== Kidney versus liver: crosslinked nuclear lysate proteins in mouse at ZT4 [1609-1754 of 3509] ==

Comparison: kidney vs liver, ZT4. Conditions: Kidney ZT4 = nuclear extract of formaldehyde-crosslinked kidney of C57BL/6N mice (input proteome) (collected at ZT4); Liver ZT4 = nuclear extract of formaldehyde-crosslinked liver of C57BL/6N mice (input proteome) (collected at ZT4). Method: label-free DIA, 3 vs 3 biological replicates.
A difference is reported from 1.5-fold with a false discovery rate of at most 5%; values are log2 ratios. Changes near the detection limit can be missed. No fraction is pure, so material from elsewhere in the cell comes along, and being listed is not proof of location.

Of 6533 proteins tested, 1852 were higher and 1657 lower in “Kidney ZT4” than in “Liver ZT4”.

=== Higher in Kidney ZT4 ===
Sun1 [Q9D666]: +1.5, 3/3 agree; Papss1 [Q60967]: +1.5, 3/3 agree; Dctn2 [Q99KJ8]: +1.5, 3/3 agree; Mapre1 [Q61166]: +1.5, 3/3 agree; Nkiras2 [Q9CR56]: +1.5, 3/3 agree; Pfdn1 [Q9CWM4]: +1.5, 3/3 agree; Chia [Q91XA9]: +1.5, 3/3 agree; Bacc1 [Q9DCT6]: +1.5, 3/3 agree; Snx7 [Q9CY18]: +1.5, 3/3 agree; Ckm [P07310]: +1.5, 3/3 agree; Itga1 [Q3V3R4]: +1.5, 3/3 agree; Ccny [Q8BGU5]: +1.5, 3/3 agree; Uchl3 [Q9JKB1]: +1.5, 3/3 agree; Serinc3 [Q9QZI9]: +1.5, 3/3 agree; Lactb2 [Q99KR3]: +1.5, 3/3 agree.
Swi5 [Q8K3D3]: +1.5, 3/3 agree; Calcoco1 [Q8CGU1]: +1.5, 3/3 agree; Serpinf2 [Q61247]: +1.5, 3/3 agree; Naa20 [P61600]: +1.5, 3/3 agree; Coq7 [P97478]: +1.5, 3/3 agree; Serpinb6 [Q60854]: +1.5, 3/3 agree; Cstb [Q62426]: +1.5, 3/3 agree; Glrx2 [Q923X4]: +1.5, 3/3 agree; Nqo1 [Q64669]: +1.5, 3/3 agree; Nfu1 [Q9QZ23]: +1.5, 3/3 agree; Pals1 [Q9JLB2]: +1.5, 3/3 agree; Pebp1 [P70296]: +1.5, 3/3 agree; Anks3 [Q9CZK6]: +1.5, 3/3 agree; Gpr107 [Q8BUV8]: +1.5, 3/3 agree; Ndufv3 [Q3U422]: +1.5, 3/3 agree.
Fbxl15 [Q91W61]: +1.5, 3/3 agree; Ivns1abp [Q920Q8]: +1.5, 3/3 agree; Hpcal1 [P62748]: +1.5, 3/3 agree; Ndufs5 [Q99LY9]: +1.5, 3/3 agree; Qsox1 [Q8BND5]: +1.5, 3/3 agree; Cd36 [Q08857]: +1.5, 3/3 agree; Mterf3 [Q8R3J4]: +1.5, 3/3 agree; Plpbp [Q9Z2Y8]: +1.5, 3/3 agree; Ahsg [P29699]: +1.5, 3/3 agree; Mug2 [P28666]: +1.5, 2/2 agree; Snrpe [P62305]: +1.5, 3/3 agree; Ctsl [P06797]: +1.5, 3/3 agree; Pfdn5 [Q9WU28]: +1.5, 3/3 agree; Hdhd2 [Q3UGR5]: +1.5, 3/3 agree; Ndufa6 [Q9CQZ5]: +1.5, 3/3 agree.
Trappc6b [Q9D289]: +1.5, 3/3 agree; Adam10 [O35598]: +1.5, 3/3 agree; Senp8 [Q9D2Z4]: +1.5, 3/3 agree; Mxra7 [Q9CZH7]: +1.5, 3/3 agree; Pafah1b2 [Q61206]: +1.5, 3/3 agree; Aak1 [Q3UHJ0]: +1.5, 3/3 agree; Bloc1s6 [Q9R0C0]: +1.5, 3/3 agree; Get3 [O54984]: +1.5, 3/3 agree; Map7 [O88735]: +1.5, 3/3 agree; Mterf2 [Q8BKY8]: +1.5, 3/3 agree; Ptgr1 [Q91YR9]: +1.5, 3/3 agree; Nisch [Q80TM9]: +1.4, 3/3 agree; Col6a5 [A6H584]: +1.4, 3/3 agree; Tsc22d2 [E9Q7M2]: +1.4, 3/3 agree; Rnf126 [Q91YL2]: +1.4, 3/3 agree.
Cep68 [Q8C0D9]: +1.4, 3/3 agree; Runx2 [Q08775]: +1.4, 3/3 agree; Nmnat3 [Q99JR6]: +1.4, 3/3 agree; Ddah1 [Q9CWS0]: +1.4, 3/3 agree; Znf593 [Q9DB42]: +1.4, 3/3 agree; Ankrd13a [Q80UP5]: +1.4, 3/3 agree; Pdpk1 [Q9Z2A0]: +1.4, 3/3 agree; Hint1 [P70349]: +1.4, 3/3 agree; Anxa2 [P07356]: +1.4, 3/3 agree; Zyx [Q62523]: +1.4, 3/3 agree; Klhdc7a [A2APT9]: +1.4, 3/3 agree; Mark2 [Q05512]: +1.4, 3/3 agree; Itpa [Q9D892]: +1.4, 3/3 agree.

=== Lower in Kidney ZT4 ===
Prep [Q9QUR6]: -1.3, 3/3 agree; Exosc9 [Q9JHI7]: -1.3, 3/3 agree; Rack1 [P68040]: -1.3, 3/3 agree; Hadhb [Q99JY0]: -1.3, 3/3 agree; Spcs3 [Q6ZWQ7]: -1.3, 3/3 agree; Ltn1 [Q6A009]: -1.3, 3/3 agree; Slc39a7 [Q31125]: -1.3, 3/3 agree; Eif2d [Q61211]: -1.3, 3/3 agree; Arhgap42 [B2RQE8]: -1.3, 2/2 agree.
Thoc1 [Q8R3N6]: -1.3, 3/3 agree; Sfswap [Q3USH5]: -1.3, 3/3 agree; Abhd6 [Q8R2Y0]: -1.3, 3/3 agree; Polr1g [Q76KJ5]: -1.3, 3/3 agree; Kif13b [A0A286YCV9]: -1.3, 3/3 agree; Zfyve1 [Q810J8]: -1.3, 3/3 agree; Ssr4 [Q62186]: -1.3, 3/3 agree; Yipf5 [Q9EQQ2]: -1.3, 3/3 agree; Slco1a6 [Q99J94]: -1.3, 2/2 agree.
Shc1 [P98083]: -1.3, 3/3 agree; Ttc17 [E9PVB5]: -1.3, 3/3 agree; Wdr89 [Q9D0R9]: -1.3, 3/3 agree; Slc2a9 [Q3T9X0]: -1.3, 2/2 agree; Vps54 [Q5SPW0]: -1.3, 3/3 agree; Derpc [P0CG14]: -1.3, 3/3 agree; Lman1 [Q9D0F3]: -1.3, 3/3 agree; Rpl37 [Q9D823]: -1.3, 3/3 agree; Prps1 [Q9D7G0]: -1.3, 3/3 agree.
Colgalt1 [Q8K297]: -1.3, 3/3 agree; Ints1 [Q6P4S8]: -1.3, 3/3 agree; Syvn1 [Q9DBY1]: -1.3, 2/2 agree; Ints4 [Q8CIM8]: -1.3, 3/3 agree; Asl [Q91YI0]: -1.3, 3/3 agree; Kifbp [Q6ZPU9]: -1.3, 2/2 agree; Stard8 [Q8K031]: -1.3, 3/3 agree; Cmah [Q61419]: -1.3, 2/2 agree; Cebpg [P53568]: -1.3, 2/2 agree.
Phyh [O35386]: -1.3, 3/3 agree; Fkbp8 [O35465]: -1.3, 3/3 agree; Man2a1 [P27046]: -1.3, 3/3 agree; Rpl26 [P61255]: -1.3, 3/3 agree; Abcd3 [P55096]: -1.3, 3/3 agree; Gstt3 [Q99L20]: -1.3, 3/3 agree; Top2b [Q64511]: -1.3, 3/3 agree; Ear2 [P97425]: -1.3, 2/2 agree; Cpt2 [P52825]: -1.3, 3/3 agree.
Eml1 [Q05BC3]: -1.3, 3/3 agree; Map3k20 [Q9ESL4]: -1.3, 3/3 agree; Rps16 [P14131]: -1.3, 3/3 agree; Kpna2 [P52293]: -1.3, 3/3 agree; Stim2 [P83093]: -1.3, 3/3 agree; Frmd4b [Q920B0]: -1.3, 3/3 agree; Irgm2 [A0A140LIF8]: -1.3, 2/2 agree; Erbb3 [Q61526]: -1.3, 3/3 agree; Pex1 [Q5BL07]: -1.3, 3/3 agree.
Cwf19l1 [Q8CI33]: -1.3, 3/3 agree; F7 [P70375]: -1.3, 3/3 agree; Nom1 [Q3UFM5]: -1.3, 2/2 agree; Pc [Q05920]: -1.3, 3/3 agree; Ubr5 [Q80TP3]: -1.3, 3/3 agree; Foxl2 [O88470]: -1.3, 2/2 agree; Mcts1 [Q9DB27]: -1.3, 3/3 agree; Dis3 [Q9CSH3]: -1.3, 2/2 agree; Pex3 [Q9QXY9]: -1.3, 3/3 agree.
Ddx18 [Q8K363]: -1.3, 3/3 agree; Bnip1 [Q6QD59]: -1.3, 3/3 agree; Acsl3 [Q9CZW4]: -1.3, 2/2 agree; Ppp1r10 [Q80W00]: -1.3, 3/3 agree; Rpl14 [Q9CR57]: -1.3, 3/3 agree; Idi1 [P58044]: -1.3, 3/3 agree; Stat5a [P42230]: -1.3, 3/3 agree; Nars1 [Q8BP47]: -1.3, 3/3 agree; Mcm5 [P49718]: -1.3, 2/2 agree.
Kif1b [Q60575]: -1.3, 3/3 agree.